**PC 16:0_21:1**

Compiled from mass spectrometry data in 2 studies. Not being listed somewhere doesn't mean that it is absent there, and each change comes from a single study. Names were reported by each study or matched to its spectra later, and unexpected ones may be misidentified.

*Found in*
• U2OS cells (Homo sapiens); 1 study

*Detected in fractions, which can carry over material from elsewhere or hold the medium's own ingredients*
• skeletal muscle, mitochondria (Mus musculus); 1 study

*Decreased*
• dimerizer (24 h) vs untreated — human U2OS osteosarcoma cells expressing Dmr-PERK — 1.7x (n=3)